# Oleoyl-CoA

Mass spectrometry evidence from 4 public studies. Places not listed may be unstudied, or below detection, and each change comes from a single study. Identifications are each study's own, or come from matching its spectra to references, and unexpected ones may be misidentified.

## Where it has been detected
BT-474 cells (Homo sapiens) | 1 study
CAL-120 cells (Homo sapiens) | 1 study
HCC1806 cells (Homo sapiens) | 1 study
Hs 578T cells (Homo sapiens) | 1 study
MCF7 cells (Homo sapiens) | 1 study
MDA-MB-468 cells (Homo sapiens) | 1 study
SUM159PT cells (Homo sapiens) | 1 study
heart (Mus musculus) | 1 study
brain (Mus musculus) | 1 study
liver (Mus musculus) | 1 study
right ventricle (Rattus norvegicus) | 1 study

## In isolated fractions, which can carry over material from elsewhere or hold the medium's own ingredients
BT-474 cells, culture medium (Homo sapiens) | 1 study

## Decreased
human BT-474 breast cancer cells; 5 uM TVB-2640 vs untreated: 2.9-fold (n=3)
human BT-474 breast cancer cells; 1 µM rotenone vs untreated (24 h): 2.6-fold (n=3)
human BT-474 breast cancer cells; 5 µM rotenone vs untreated (24 h): 2.3-fold (n=3)
human BT-474 breast cancer cells; 20 µM rotenone vs untreated (24 h): 3.3-fold (n=3)
human BT-474 breast cancer cells; 40 µM rotenone vs untreated (24 h): 3.2-fold (n=3)
human BT-474 breast cancer cells; 40 µM Fasnall vs vehicle: 1.8-fold (n=3)
heads of adult Drosophila melanogaster fed a high-sugar diet vs heads of adult Drosophila melanogaster fed a normal diet; high-sugar diet vs normal diet, both starved: 4.2-fold (n=4)